Nucleoside diphosphate kinase (NME2) in Gallus gallus

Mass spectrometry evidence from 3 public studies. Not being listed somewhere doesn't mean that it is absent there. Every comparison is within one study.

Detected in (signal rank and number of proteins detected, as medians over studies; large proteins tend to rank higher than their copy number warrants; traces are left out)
- DT40 cells [#29 of 6100 (1 study)]
- skeletal muscle [#20 of 1000 (1 study)]
- liver [#110 of 3300 (2 studies, 38 to 180)]